## LOC100794691 (Alpha-MPP) in Glycine max [I1KV08]

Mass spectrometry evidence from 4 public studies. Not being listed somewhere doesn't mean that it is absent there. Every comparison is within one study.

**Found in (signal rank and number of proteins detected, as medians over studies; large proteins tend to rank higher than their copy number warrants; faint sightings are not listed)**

root  no. 400 of 5500 (1 study)
leaf  no. 2200 of 7200 (1 study)
radicle  no. 2000 of 3100 (1 study)
alternative protein food  no. 3000 of 4300 (1 study)